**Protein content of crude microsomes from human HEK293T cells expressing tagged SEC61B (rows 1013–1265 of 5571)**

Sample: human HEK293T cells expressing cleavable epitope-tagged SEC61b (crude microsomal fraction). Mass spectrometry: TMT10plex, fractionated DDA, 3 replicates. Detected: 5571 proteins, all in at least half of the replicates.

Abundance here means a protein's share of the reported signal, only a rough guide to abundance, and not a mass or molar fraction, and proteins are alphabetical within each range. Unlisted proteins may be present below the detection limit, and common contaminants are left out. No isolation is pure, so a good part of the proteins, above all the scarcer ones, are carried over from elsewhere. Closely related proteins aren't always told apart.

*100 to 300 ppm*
ATP-binding cassette sub-family F member 2 (ABCF2)
Aconitate hydratase, mitochondrial (ACO2) [annotated in: mitochondrion]
Fatty acid CoA ligase Acsl3 (ACSL3) [annotated in: mitochondrion and peroxisome]
Actin-related protein 2 (ACTR2) [annotated in: cytoplasm and cytoskeleton]
Afadin (AFDN) [annotated in: cell junction and adherens junction]
S-adenosylhomocysteine hydrolase-like protein 1 (AHCYL1) [annotated in: endoplasmic reticulum and cytoplasm]
Angiomotin (AMOT) [annotated in: cell junction and tight junction]
AP-1 complex subunit beta-1 (AP1B1) [annotated in: Golgi and cytoplasmic vesicle]
AP-2 complex subunit alpha-1 (AP2A1) [annotated in: cell membrane and membrane]
AP-2 complex subunit beta (AP2B1) [annotated in: cell membrane and membrane]
AP-2 complex subunit mu (AP2M1) [annotated in: cell membrane and membrane]
AP-3 complex subunit beta-1 (AP3B1) [annotated in: cytoplasmic vesicle and clathrin-coated vesicle membrane]
Actin-related protein 2/3 complex subunit 2 (ARPC2) [annotated in: cytoplasm and cytoskeleton]
Actin-related protein 2/3 complex subunit 4 (ARPC4) [annotated in: cytoplasm and cytoskeleton]
Cyclic AMP-dependent transcription factor ATF-6 alpha (ATF6) [annotated in: endoplasmic reticulum and Golgi]
Atlastin-3 (ATL3) [annotated in: endoplasmic reticulum]
ATP synthase F(1) complex subunit gamma, mitochondrial (ATP5F1C) [annotated in: mitochondrion]
ATP synthase peripheral stalk subunit b, mitochondrial (ATP5PB) [annotated in: mitochondrion]
Ataxin-2-like protein (ATXN2L) [annotated in: membrane and cytoplasm]
Pre-mRNA-splicing factor SPF27 (BCAS2) [annotated in: nucleus and nucleolus]
Biorientation of chromosomes in cell division protein 1-like 1 (BOD1L1) [annotated in: chromosome]
BTB/POZ domain-containing protein 1 (BTBD1) [annotated in: cytoplasm]
C2 domain-containing protein 5 (C2CD5) [annotated in: cytoplasmic vesicle membrane and cytoplasm]
Carbonic anhydrase 2 (CA2) [annotated in: cytoplasm and cell membrane]
Catalase (CAT) [annotated in: peroxisome]
Carbonyl reductase [NADPH] 1 (CBR1) [annotated in: cytoplasm]
Coiled-coil domain-containing protein 12 (CCDC12)
Thyroid transcription factor 1-associated protein 26 (CCDC59) [annotated in: nucleus]
Pre-mRNA-processing factor 17 (CDC40) [annotated in: nucleus]
Serine/threonine-protein kinase MRCK alpha (CDC42BPA) [annotated in: cytoplasm and cell projection]
Cyclin-dependent kinase 12 (CDK12) [annotated in: nucleus]
Cyclin-dependent kinase 16 (CDK16) [annotated in: cytoplasm and cytoplasmic vesicle]
Cyclin-dependent kinase 4 (CDK4) [annotated in: cytoplasm and nucleus]
Cyclin-dependent kinase 5 (CDK5) [annotated in: cytoplasm and nucleus]
Cyclin-dependent kinase 6 (CDK6) [annotated in: cytoplasm and nucleus]
Cyclin-dependent kinase 9 (CDK9) [annotated in: nucleus and cytoplasm]
CUGBP Elav-like family member 1 (CELF1) [annotated in: nucleus and cytoplasm]
Cofilin-2 (CFL2) [annotated in: nucleus and cytoplasm]
Chromatin assembly factor 1 subunit A (CHAF1A) [annotated in: nucleus]
Chromodomain-helicase-DNA-binding protein 3 (CHD3) [annotated in: nucleus and pml body]
Cold-inducible RNA-binding protein (CIRBP) [annotated in: nucleus and nucleoplasm]
Creatine kinase U-type, mitochondrial (CKMT1A) [annotated in: mitochondrion]
Putative lipid scramblase CLPTM1 (CLPTM1) [annotated in: membrane]
Clathrin light chain A (CLTA) [annotated in: cytoplasmic vesicle membrane and membrane]
Clustered mitochondria protein homolog (CLUH) [annotated in: cytoplasm and cytoplasmic granule]
Protein CMSS1 (CMSS1)
Cap-specific mRNA (nucleoside-2'-O-)-methyltransferase 1 (CMTR1) [annotated in: nucleus]
CCR4-NOT transcription complex subunit 1 (CNOT1) [annotated in: cytoplasm and p-body]
Catechol O-methyltransferase (COMT) [annotated in: cytoplasm and cell membrane]
Coatomer subunit gamma-1 (COPG1) [annotated in: cytoplasm and Golgi]
Copine-8 (CPNE8)
Cleavage and polyadenylation specificity factor subunit 1 (CPSF1) [annotated in: nucleus and nucleoplasm]
CREB-binding protein (CREBBP) [annotated in: cytoplasm and nucleus]
Centrosome and spindle pole-associated protein 1 (CSPP1) [annotated in: cytoplasm and cytoskeleton]
Catenin delta-1 (CTNND1) [annotated in: cell junction and adherens junction]
Cytochrome P450 2S1 (CYP2S1) [annotated in: endoplasmic reticulum and microsome membrane]
Dynactin subunit 2 (DCTN2) [annotated in: cytoplasm and cytoskeleton]
D-dopachrome decarboxylase (DDT) [annotated in: cytoplasm]
ATP-dependent DNA helicase DDX31 (DDX31) [annotated in: nucleus and nucleolus]
Probable ATP-dependent RNA helicase DDX6 (DDX6) [annotated in: cytoplasm and p-body]
Delta(24)-sterol reductase (DHCR24) [annotated in: endoplasmic reticulum and Golgi]
DnaJ homolog subfamily A member 1 (DNAJA1) [annotated in: membrane and cytoplasm]
DnaJ homolog subfamily C member 7 (DNAJC7) [annotated in: cytoplasm and nucleus]
DnaJ homolog subfamily C member 9 (DNAJC9) [annotated in: nucleus and cytoplasm]
DNA (cytosine-5)-methyltransferase 1 (DNMT1) [annotated in: nucleus]
Enoyl-CoA delta isomerase 2 (ECI2) [annotated in: mitochondrion and peroxisome]
Early endosome antigen 1 (EEA1) [annotated in: cytoplasm and early endosome membrane]
Translation initiation factor eIF2B subunit alpha (EIF2B1) [annotated in: cytoplasm and cytosol]
Eukaryotic translation initiation factor 3 subunit H (EIF3H) [annotated in: cytoplasm]
Eukaryotic translation initiation factor 5 (EIF5) [annotated in: cytoplasm]
ELAV-like protein 2 (ELAVL2)
Elongator complex protein 1 (ELP1) [annotated in: cytoplasm and nucleus]
ER membrane protein complex subunit 8 (EMC8) [annotated in: endoplasmic reticulum]
Protein 4.1 (EPB41) [annotated in: cytoplasm and cytoskeleton]
S-formylglutathione hydrolase (ESD) [annotated in: cytoplasm and cytoplasmic vesicle]
ESF1 homolog (ESF1) [annotated in: nucleus and nucleolus]
Extended synaptotagmin-2 (ESYT2) [annotated in: cell membrane and endoplasmic reticulum]
FAS-associated factor 1 (FAF1) [annotated in: nucleus]
Phenylalanine--tRNA ligase alpha subunit (FARSA) [annotated in: cytoplasm]
Flap endonuclease 1 (FEN1) [annotated in: nucleus and nucleolus]
Fibroblast growth factor receptor 2 (FGFR2) [annotated in: cell membrane and Golgi]
Fibroblast growth factor receptor 3 (FGFR3) [annotated in: cell membrane and cytoplasmic vesicle]
Polyphosphoinositide phosphatase (FIG4) [annotated in: endosome membrane]
Peptidyl-prolyl cis-trans isomerase FKBP2 (FKBP2) [annotated in: endoplasmic reticulum]
Peptidyl-prolyl cis-trans isomerase FKBP9 (FKBP9) [annotated in: endoplasmic reticulum]
Ferritin light chain (FTL) [annotated in: cytoplasmic vesicle and autophagosome]
RNA-binding protein FUS (FUS) [annotated in: nucleus]
Ras GTPase-activating protein-binding protein 1 (G3BP1) [annotated in: cytoplasm and cytosol]
Alpha-galactosidase A (GLA) [annotated in: lysosome]
mRNA export factor GLE1 (GLE1) [annotated in: nucleus and cytoplasm]
GMP synthase [glutamine-hydrolyzing] (GMPS) [annotated in: cytoplasm and cytosol]
Guanine nucleotide-binding protein G(i) subunit alpha-1 (GNAI1) [annotated in: nucleus and cytoplasm]
Guanine nucleotide-binding protein G(s) subunit alpha isoforms XLas (GNAS) [annotated in: cell membrane and apical cell membrane]
Golgin subfamily A member 2 (GOLGA2) [annotated in: Golgi and endoplasmic reticulum]
Golgi membrane protein 1 (GOLM1) [annotated in: Golgi]
G-rich sequence factor 1 (GRSF1) [annotated in: mitochondrion and cytoplasm]
Histone deacetylase 2 (HDAC2) [annotated in: nucleus and cytoplasm]
Hepatoma-derived growth factor-related protein 2 (HDGFL2) [annotated in: nucleus and cytoplasm]
E3 ISG15--protein ligase HERC5 (HERC5) [annotated in: cytoplasm and perinuclear region]
10 kDa heat shock protein, mitochondrial (HSPE1) [annotated in: mitochondrion]
17S U2 SnRNP complex component HTATSF1 (HTATSF1) [annotated in: nucleus and chromosome]
Inositol polyphosphate-5-phosphatase A (INPP5A) [annotated in: cell membrane and cell projection]
Importin-9 (IPO9) [annotated in: cytoplasm and nucleus]
Protein ITPRID2 (ITPRID2) [annotated in: cytoplasm]
Junctophilin-1 (JPH1) [annotated in: cell membrane and endoplasmic reticulum]
Kinase D-interacting substrate of 220 kDa (KIDINS220) [annotated in: membrane and late endosome]
Importin subunit alpha-5 (KPNA1) [annotated in: cytoplasm and nucleus]
Cytosol aminopeptidase (LAP3) [annotated in: cytoplasm]
Protein lin-28 homolog B (LIN28B) [annotated in: nucleus and nucleolus]
Vesicular integral-membrane protein VIP36 (LMAN2) [annotated in: endoplasmic reticulum and Golgi]
Leucyl-cystinyl aminopeptidase (LNPEP) [annotated in: cell membrane and secreted]
Leucine-rich repeat-containing protein 47 (LRRC47)
Leucine-rich repeat flightless-interacting protein 1 (LRRFIP1) [annotated in: nucleus and cytoplasm]
Leucine-rich repeat flightless-interacting protein 2 (LRRFIP2)
Tyrosine-protein kinase Lyn (LYN) [annotated in: cell membrane and nucleus]
Dolichyl-diphosphooligosaccharide--protein glycosyltransferase subunit MAGT1 (MAGT1) [annotated in: cell membrane and endoplasmic reticulum]
Microtubule-associated protein 4 (MAP4) [annotated in: cytoplasm and cytoskeleton]
S-adenosylmethionine synthase isoform type-2 (MAT2A)
Methionine aminopeptidase 2 (METAP2) [annotated in: cytoplasm]
U3 small nucleolar ribonucleoprotein protein MPP10 (MPHOSPH10) [annotated in: nucleus and nucleolus]
DNA mismatch repair protein Msh2 (MSH2) [annotated in: nucleus and chromosome]
Cytochrome c oxidase subunit 2 (MT-CO2) [annotated in: mitochondrion]
Metastasis-associated protein MTA1 (MTA1) [annotated in: nucleus and cytoplasm]
Myosin light polypeptide 6 (MYL6)
Unconventional myosin-Ie (MYO1E) [annotated in: cytoplasm and cytoskeleton]
Asparagine--tRNA ligase, cytoplasmic (NARS1) [annotated in: cytoplasm]
NBAS subunit of NRZ tethering complex (NBAS) [annotated in: cytoplasm and endoplasmic reticulum]
Nuclear receptor coactivator 5 (NCOA5) [annotated in: nucleus]
Neurofilament light polypeptide (NEFL) [annotated in: cell projection and axon]
Neuralized-like protein 4 (NEURL4) [annotated in: cytoplasm and cytoskeleton]
NF-X1-type zinc finger protein NFXL1 (NFXL1) [annotated in: membrane]
H/ACA ribonucleoprotein complex subunit 2 (NHP2) [annotated in: nucleus and nucleolus]
NAD(P) transhydrogenase, mitochondrial (NNT) [annotated in: mitochondrion]
Nucleolar protein 12 (NOL12) [annotated in: nucleus and nucleolus]
Nucleolar protein 6 (NOL6) [annotated in: nucleus and nucleolus]
Histone-lysine N-methyltransferase NSD2 (NSD2) [annotated in: nucleus and chromosome]
Nuclear pore complex protein Nup98-Nup96 (NUP98) [annotated in: nucleus and nuclear pore complex]
Protein PALS2 (PALS2) [annotated in: membrane]
Poly(rC)-binding protein 1 (PCBP1) [annotated in: nucleus and cytoplasm]
Protocadherin-7 (PCDH7) [annotated in: cell membrane]
PDZ domain-containing protein 8 (PDZD8) [annotated in: endoplasmic reticulum]
Serine/threonine-protein phosphatase PGAM5, mitochondrial (PGAM5) [annotated in: mitochondrion]
6-phosphogluconate dehydrogenase, decarboxylating (PGD) [annotated in: cytoplasm]
Phosphoglycerate kinase 2 (PGK2) [annotated in: cytoplasm]
Membrane-associated progesterone receptor component 2 (PGRMC2) [annotated in: membrane and nucleus]
PHD finger protein 6 (PHF6) [annotated in: nucleus and nucleolus]
Progesterone-induced-blocking factor 1 (PIBF1) [annotated in: cytoplasm and cytoskeleton]
Multifunctional procollagen lysine hydroxylase and glycosyltransferase LH3 (PLOD3) [annotated in: rough endoplasmic reticulum and endoplasmic reticulum]
RNA-binding protein PNO1 (PNO1) [annotated in: nucleus and nucleolus]
Patatin-like phospholipase domain-containing protein 6 (PNPLA6) [annotated in: endoplasmic reticulum]
GDP-fucose protein O-fucosyltransferase 1 (POFUT1) [annotated in: endoplasmic reticulum]
DNA-directed RNA polymerase II subunit RPB2 (POLR2B) [annotated in: nucleus]
DNA-directed RNA polymerase III subunit RPC1 (POLR3A) [annotated in: nucleus and cytoplasm]
Inorganic pyrophosphatase (PPA1) [annotated in: cytoplasm]
Peptidyl-prolyl cis-trans isomerase E (PPIE) [annotated in: nucleus]
Peptidyl-prolyl cis-trans isomerase H (PPIH) [annotated in: nucleus and cytoplasm]
Neurabin-2 (PPP1R9B) [annotated in: cytoplasm and cytoskeleton]
Serine/threonine-protein phosphatase 2A catalytic subunit alpha isoform (PPP2CA) [annotated in: cytoplasm and nucleus]
Serine/threonine-protein phosphatase 2A catalytic subunit beta isoform (PPP2CB) [annotated in: cytoplasm and nucleus]
Thioredoxin-dependent peroxide reductase, mitochondrial (PRDX3) [annotated in: mitochondrion and cytoplasm]
Protein kinase C delta type (PRKCD) [annotated in: cytoplasm and perinuclear region]
U4/U6 small nuclear ribonucleoprotein Prp3 (PRPF3) [annotated in: nucleus]
U4/U6 small nuclear ribonucleoprotein Prp31 (PRPF31) [annotated in: nucleus and cajal body]
Protein PRRC1 (PRRC1) [annotated in: Golgi and cytoplasm]
Peroxiredoxin-like 2A (PRXL2A) [annotated in: cytoplasm and secreted]
Proteasome subunit alpha type-3 (PSMA3) [annotated in: cytoplasm and nucleus]
26S proteasome non-ATPase regulatory subunit 6 (PSMD6)
Paraspeckle component 1 (PSPC1) [annotated in: nucleus and nucleolus]
Prostaglandin F2 receptor negative regulator (PTGFRN) [annotated in: endoplasmic reticulum and Golgi]
Rab11 family-interacting protein 1 (RAB11FIP1) [annotated in: recycling endosome and cytoplasmic vesicle]
Ras-related protein Rab-3D (RAB3D) [annotated in: cell membrane]
Ras-related protein Rab-6D (RAB6D)
Rab-like protein 3 (RABL3)
Ran-specific GTPase-activating protein (RANBP1)
RNA-binding protein 12B (RBM12B)
Splicing factor 45 (RBM17) [annotated in: nucleus]
RNA-binding protein 5 (RBM5) [annotated in: nucleus]
Protein RER1 (RER1) [annotated in: Golgi]
RANBP2-like and GRIP domain-containing protein 5/6 (RGPD5) [annotated in: cytoplasm]
Ribosomal oxygenase 2 (RIOX2) [annotated in: nucleus and nucleolus]
E3 ubiquitin-protein ligase BRE1B (RNF40) [annotated in: nucleus]
RNA-binding protein RO60 (RO60) [annotated in: cytoplasm]
Rho-associated protein kinase 2 (ROCK2) [annotated in: cytoplasm and cell membrane]
Ribosomal protein eL22-like (RPL22L1)
Large ribosomal subunit protein eL38 (RPL38) [annotated in: cytoplasm]
Ribosomal protein uL30-like (RPL7L1)
Ribonucleoside-diphosphate reductase large subunit (RRM1) [annotated in: cytoplasm]
RRP15-like protein (RRP15)
Ribosomal RNA-processing protein 8 (RRP8) [annotated in: nucleus and nucleolus]
Reticulon-4 (RTN4) [annotated in: endoplasmic reticulum and cell membrane]
RUN and FYVE domain-containing protein 1 (RUFY1) [annotated in: early endosome membrane]
RUS family member 1 (RUSF1) [annotated in: membrane]
Ribosome maturation protein SBDS (SBDS) [annotated in: cytoplasm and nucleus]
Protein scribble homolog (SCRIB) [annotated in: cell membrane and cell junction]
Succinate dehydrogenase [ubiquinone] flavoprotein subunit, mitochondrial (SDHA) [annotated in: mitochondrion]
Signal peptidase complex catalytic subunit SEC11A (SEC11A) [annotated in: endoplasmic reticulum]
Protein transport protein Sec23B (SEC23B) [annotated in: cytoplasmic vesicle and copii-coated vesicle membrane]
Septin-11 (SEPTIN11) [annotated in: cytoplasm and cytoskeleton]
Neutral amino acid transporter B(0) (SLC1A5) [annotated in: cell membrane and melanosome]
Solute carrier family 25 member 3 (SLC25A3) [annotated in: mitochondrion]
Long-chain fatty acid transport protein 4 (SLC27A4) [annotated in: endoplasmic reticulum]
Sodium-coupled neutral amino acid symporter 1 (SLC38A1) [annotated in: cell membrane]
Metal cation symporter ZIP14 (SLC39A14) [annotated in: cell membrane and apical cell membrane]
Sodium-dependent neutral amino acid transporter B(0)AT2 (SLC6A15) [annotated in: membrane]
SWI/SNF-related matrix-associated actin-dependent regulator of chromatin subfamily A containing DEAD/H box 1 (SMARCAD1) [annotated in: nucleus and chromosome]
Serine/threonine-protein kinase SMG1 (SMG1) [annotated in: nucleus and cytoplasm]
U2 small nuclear ribonucleoprotein A' (SNRPA1) [annotated in: nucleus]
Sorting nexin-2 (SNX2) [annotated in: early endosome membrane and cell projection]
Spectrin beta chain, non-erythrocytic 2 (SPTBN2) [annotated in: cytoplasm and cytoskeleton]
Serine palmitoyltransferase 2 (SPTLC2) [annotated in: endoplasmic reticulum]
Signal recognition particle 14 kDa protein (SRP14) [annotated in: cytoplasm]
Signal recognition particle subunit SRP72 (SRP72) [annotated in: cytoplasm and endoplasmic reticulum]
Single-stranded DNA-binding protein, mitochondrial (SSBP1) [annotated in: mitochondrion]
Stathmin (STMN1) [annotated in: cytoplasm and cytoskeleton]
Striatin (STRN) [annotated in: cytoplasm and membrane]
Syntaxin-binding protein 2 (STXBP2)
Syntaxin-binding protein 3 (STXBP3) [annotated in: cytoplasm and cytosol]
THO complex subunit 2 (THOC2) [annotated in: nucleus and cytoplasm]
Mitochondrial import inner membrane translocase subunit TIM44 (TIMM44) [annotated in: mitochondrion]
Tight junction protein 1 (TJP1) [annotated in: cell membrane and cell junction]
Protein disulfide-isomerase TMX3 (TMX3) [annotated in: endoplasmic reticulum]
Mitochondrial import receptor subunit TOM70 (TOMM70) [annotated in: mitochondrion]
Tropomyosin alpha-1 chain (TPM1) [annotated in: cytoplasm and cytoskeleton]
Tropomyosin alpha-3 chain (TPM3) [annotated in: cytoplasm and cytoskeleton]
Testis-specific Y-encoded-like protein 1 (TSPYL1) [annotated in: nucleus and nucleolus]
Transcription termination factor 1 (TTF1) [annotated in: nucleus and nucleolus]
Alpha-taxilin (TXLNA)
Thioredoxin (TXN) [annotated in: nucleus and cytoplasm]
Ubiquitin-associated protein 2-like (UBAP2L) [annotated in: nucleus and chromosome]
Ubiquitin-conjugating enzyme E2 N (UBE2N) [annotated in: nucleus and cytoplasm]
Ubiquitin conjugation factor E4 A (UBE4A) [annotated in: cytoplasm]
Nucleolar transcription factor 1 (UBTF) [annotated in: nucleus and nucleolus]
Ubiquitin carboxyl-terminal hydrolase isozyme L1 (UCHL1) [annotated in: cytoplasm and endoplasmic reticulum]
Cytochrome b-c1 complex subunit 1, mitochondrial (UQCRC1) [annotated in: mitochondrion]
Ubiquitin carboxyl-terminal hydrolase 15 (USP15) [annotated in: cytoplasm and nucleus]
Probable U3 small nucleolar RNA-associated protein 11 (UTP11) [annotated in: nucleus and nucleolus]
Something about silencing protein 10 (UTP3) [annotated in: nucleus and nucleolus]
Utrophin (UTRN) [annotated in: postsynaptic cell membrane and cytoplasm]
Vesicle-associated membrane protein 3 (VAMP3) [annotated in: early endosome membrane and recycling endosome membrane]
Vesicle-associated membrane protein 7 (VAMP7) [annotated in: cytoplasmic vesicle and secretory vesicle membrane]
Intermembrane lipid transfer protein VPS13C (VPS13C) [annotated in: mitochondrion and lipid droplet]
Vacuolar protein sorting-associated protein 35 (VPS35) [annotated in: cytoplasm and membrane]
Serine/threonine-protein kinase VRK1 (VRK1) [annotated in: nucleus and cytoplasm]
Serine/threonine-protein kinase WNK3 (WNK3) [annotated in: cytoplasm]
YEATS domain-containing protein 4 (YEATS4) [annotated in: nucleus]
YLP motif-containing protein 1 (YLPM1) [annotated in: nucleus]
YTH domain-containing protein 1 (YTHDC1) [annotated in: nucleus]
YTH domain-containing family protein 1 (YTHDF1) [annotated in: cytoplasm and p-body]
Zinc finger CCCH domain-containing protein 15 (ZC3H15) [annotated in: cytoplasm and nucleus]
Zinc finger protein 24 (ZNF24) [annotated in: nucleus]
Zinc finger protein 512 (ZNF512) [annotated in: nucleus]
E3 ubiquitin-protein ligase ZNF598 (ZNF598) [annotated in: cytoplasm and cytosol]
Zinc finger protein ZPR1 (ZPR1) [annotated in: nucleus and nucleolus]